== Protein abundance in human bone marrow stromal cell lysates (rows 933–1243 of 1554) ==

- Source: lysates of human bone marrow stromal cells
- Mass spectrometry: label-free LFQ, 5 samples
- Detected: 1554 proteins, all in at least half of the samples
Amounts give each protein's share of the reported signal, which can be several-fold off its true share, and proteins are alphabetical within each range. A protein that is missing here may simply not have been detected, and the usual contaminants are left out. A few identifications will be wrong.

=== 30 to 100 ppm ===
ACAA1 [P09110]; ACAT2 [Q9BWD1]; ACOT9 [Q9Y305]; ACP1 [P24666]; ACP2 [P11117]; ADRM1 [Q16186]; ADSL [P30566]; ADSS2 [P30520]; AHSA1 [O95433]; AIDA [Q96BJ3]; AIMP1 [Q12904]; AIP [O00170]; AKR1C2 [P52895]; ALDH1L1 [O75891]; ALDH3A2 [P51648]; AMPD2 [Q01433]; ANP32B [Q92688]; ANTXR1 [Q9H6X2]; AP1B1 [Q10567]; AP2A2 [O94973]; AP3S1 [Q92572]; ARF5 [P84085]; ARF6 [P62330]; ARHGEF2 [Q92974]; ARL6IP1 [Q15041]; ARL8A [Q96BM9]; ASL [P04424]; ATP5ME [P56385]; ATP5MF [P56134].
ATP5MK [Q96IX5]; ATP6V1C1 [P21283]; ATP6V1H [Q9UI12]; BCAP29 [Q9UHQ4]; BDH2 [Q9BUT1]; BLMH [Q13867]; BLVRA [P53004]; BPNT1 [O95861]; BZW2 [Q9Y6E2]; C1orf198 [Q9H425]; CAPRIN1 [Q14444]; CAV2 [P51636]; CCDC124 [Q96CT7]; CCDC47 [Q96A33]; CCN2 [P29279]; CDH2 [P19022]; CHMP2B [Q9UQN3]; CHMP3 [Q9Y3E7]; CHMP4A [Q9BY43]; CNP [P09543]; COL11A1 [P12107]; COL3A1 [P02461]; COLGALT1 [Q8NBJ5]; COMP [P49747]; COPS5 [Q92905]; CSDE1 [O75534]; CSNK2A1/CSNK2A3 [P68400]; CTHRC1 [Q96CG8]; CYB5B [O43169].
CYFIP1/CYFIP2 [Q7L576]; DAB2 [P98082]; DBN1 [Q16643]; DDAH2 [O95865]; DDX19A [Q9NUU7]; DDX6 [P26196]; DIABLO [Q9NR28]; DIAPH1 [O60610]; DNAJA2 [O60884]; DNAJC3 [Q13217]; DNAJC5 [Q9H3Z4]; DNM2 [P50570]; EFEMP2 [O95967]; EIF1 [P41567]; EIF3D [O15371]; EIF3F [O00303]; EIF3I [Q13347]; EIF3L [Q9Y262]; ELOB [Q15370]; ELOC [Q15369]; EMD [P50402]; EML4 [Q9HC35]; ENG [P17813]; ENPP1 [P22413]; EPDR1 [Q9UM22]; EXOC5 [O00471]; FAF2 [Q96CS3]; FAHD1 [Q6P587]; FARSB [Q9NSD9].
FIS1 [Q9Y3D6]; FUBP1 [Q96AE4]; FXR1 [P51114]; G3BP1 [Q13283]; GALNT2 [Q10471]; GAP43 [P17677]; GART [P22102]; GBP1 [P32455]; GCLM [P48507]; GFUS [Q13630]; GLG1 [Q92896]; GMFB [P60983]; GMPPA [Q96IJ6]; GMPR2 [Q9P2T1]; GNPDA1 [P46926]; GNPDA2 [Q8TDQ7]; GOLIM4 [O00461]; GORASP2 [Q9H8Y8]; GPC4 [O75487]; GPS1 [Q13098]; GRB2 [P62993]; H2AC6/H2AC14/H2AJ/… [Q93077]; H4C1 [P62805]; HIBADH [P31937]; HMGA1 [P17096]; HMGB2 [P26583]; HMOX1 [P09601]; HNMT [P50135]; HNRNPM [P52272].
HNRNPU [Q00839]; HPCAL1/HPCA/NCALD [P37235]; HRAS [P01112]; HSD17B10 [Q99714]; HSPA2 [P54652]; IMPA1 [P29218]; INF2 [Q27J81]; IPO7 [O95373]; IST1 [P53990]; ITGA7 [Q13683]; KHDRBS1 [Q07666]; KHSRP [Q92945]; KPNA3 [O00505]; LIMA1 [Q9UHB6]; LNPK [Q9C0E8]; LRRFIP1 [Q32MZ4]; MAGED2 [Q9UNF1]; MAP2K1 [Q02750]; MAP2K2 [P36507]; MAP2K3 [P46734]; MAPK8IP3 [Q9UPT6]; MAT2A [P31153]; MCTS1/MCTS2 [Q9ULC4]; METAP2 [P50579]; MOGS [Q13724]; MT-ATP6 [P00846]; MTAP [Q13126]; MTCH2 [Q9Y6C9]; MTHFD1L [Q6UB35].
MYO1E [Q12965]; NAGLU [P54802]; NAPG [Q99747]; NCKAP1 [Q9Y2A7]; NDUFS1 [P28331]; NDUFS3 [O75489]; NIPSNAP1 [Q9BPW8]; NIT2 [Q9NQR4]; NMT1 [P30419]; NPLOC4 [Q8TAT6]; NUDT5 [Q9UKK9]; OGDH [Q02218]; OPTN [Q96CV9]; OXCT1 [P55809]; PACSIN2 [Q9UNF0]; PADI2 [Q9Y2J8]; PAFAH1B2 [P68402]; PAK2 [Q13177]; PAPSS2 [O95340]; PCMT1 [P22061]; PCYT1A [P49585]; PDCD6 [O75340]; PDHA1 [P08559]; PDLIM4 [P50479]; PGM2 [Q96G03]; PIEZO1 [Q92508]; PLOD3 [O60568]; PLSCR3 [Q9NRY6]; POGLUT3 [Q7Z4H8].
PPCS [Q9HAB8]; PPP1CA [P62136]; PPP1CB [P62140]; PRKAA1 [Q13131]; PRKAG1 [P54619]; PRKDC [P78527]; PRNP [P04156]; PRRC1 [Q96M27]; PSAP [P07602]; PSMB3 [P49720]; PSMD5 [Q16401]; PSPH [P78330]; PTGES [O14684]; PTK7 [Q13308]; PTTG1IP [P53801]; PURB [Q96QR8]; QARS1 [P47897]; RAB35 [Q15286]; RAB8A [P61006]; RALB [P11234]; RCN3 [Q96D15]; RDH11 [Q8TC12]; RFTN1 [Q14699]; RHEB [Q15382]; RILPL1 [Q5EBL4]; RO60 [P10155]; ROCK2 [O75116]; RPL36 [Q9Y3U8]; RPS21 [P63220].
RPS24 [P62847]; RRAGA/RRAGB [Q7L523]; RRAGC/RRAGD [Q9HB90]; SACM1L [Q9NTJ5]; SAR1A [Q9NR31]; SCAMP1 [O15126]; SDCBP [O00560]; SDF2 [Q99470]; SEC11A [P67812]; SEC13 [P55735]; SEC23IP [Q9Y6Y8]; SEC24D [O94855]; SEC62 [Q99442]; SELENBP1 [Q13228]; SERINC1 [Q9NRX5]; SERPINB1 [P30740]; SFXN1 [Q9H9B4]; SGSH [P51688]; SH3PXD2B [A1X283]; SLC16A1 [P53985]; SLC25A4 [P12235]; SLC7A5 [Q01650]; SNX9 [Q9Y5X1]; SPARC [P09486]; SPATS2L [Q9NUQ6]; SPCS1 [Q9Y6A9]; SPTLC1 [O15269]; SRP54 [P61011]; SRPRA [P08240].
SRSF1 [Q07955]; SRSF2 [Q01130]; SRSF3 [P84103]; SSR1 [P43307]; STIM1 [Q13586]; STT3B [Q8TCJ2]; STX4 [Q12846]; STXBP1 [P61764]; SUCLG2 [Q96I99]; SUGT1 [Q9Y2Z0]; SUMO2/SUMO4/SUMO3 [P61956]; TCEA1 [P23193]; TCEAL3/TCEAL6/TCEAL5 [Q969E4]; TECR [Q9NZ01]; TFRC [P02786]; THY1 [P04216]; TLN2 [Q9Y4G6]; TM9SF4 [Q92544]; TMOD3 [Q9NYL9]; TMX1 [Q9H3N1]; TMX3 [Q96JJ7]; TNS1 [Q9HBL0]; TNS3 [Q68CZ2]; TPD52L1 [Q16890]; TPP2 [P29144]; TRAP1 [Q12931]; TRIOBP [Q9H2D6]; TWF2 [Q6IBS0]; TXNDC17 [Q9BRA2].
UBAP2L [Q14157]; UBE2D3 [P61077]; UBE2K [P61086]; UBE2M [P61081]; UBLCP1 [Q8WVY7]; UBXN1 [Q04323]; UQCRC1 [P31930]; UQCRFS1/UQCRFS1P1 [P47985]; USP9X [Q93008]; VAPB [O95292]; VPS4B [O75351]; XPNPEP1 [Q9NQW7]; YIF1A [O95070]; YTHDF3/YTHDF2 [Q7Z739]; ZMPSTE24 [O75844].

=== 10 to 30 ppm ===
ABCE1 [P61221]; ACO1 [P21399]; ACTR10 [Q9NZ32]; ALAD [P13716]; AP2S1 [P53680]; APEH [P13798]; ARL1 [P40616]; ATP5PD [O75947]; BCAT1 [P54687]; COPS6 [Q7L5N1]; CUL2 [Q13617]; DCN [P07585]; DLAT [P10515]; DNAJC8 [O75937]; DYNC2H1 [Q8NCM8]; DYNLRB1 [Q9NP97]; EIF6 [P56537]; FAS [P25445]; GMPPB [Q9Y5P6]; HACD3 [Q9P035].
HUWE1 [Q7Z6Z7]; ILF3 [Q12906]; LMOD1 [P29536]; LOX [P28300]; OPA1 [O60313]; POR [P16435]; PPP1R7 [Q15435]; PPP2R5D [Q14738]; RAB18 [Q9NP72]; RAD23A [P54725]; SCAMP3 [O14828]; SEL1L [Q9UBV2]; SERPINE1 [P05121]; STOML2 [Q9UJZ1]; VASN [Q6EMK4].